ATAD3A Isoform of A0A1D5NZS8, Uncharacterized protein, Gallus gallus

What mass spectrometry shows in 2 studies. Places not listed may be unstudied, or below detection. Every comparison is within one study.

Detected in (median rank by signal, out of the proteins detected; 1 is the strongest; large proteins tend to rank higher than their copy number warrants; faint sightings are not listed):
- DT40 cells [rank 470 of 6100 (1 study)]
- liver [rank 620 of 1200 (1 study)]

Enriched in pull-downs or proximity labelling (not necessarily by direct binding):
- anti-GFP pull-down of PCM1-GFP vs IgG control pull-down, in STIL knockout cells — pull-downs of centriolar satellites from sucrose gradient fractions of chicken STIL knockout DT40 cells expressing PCM1-GFP — 4.1x (n=4)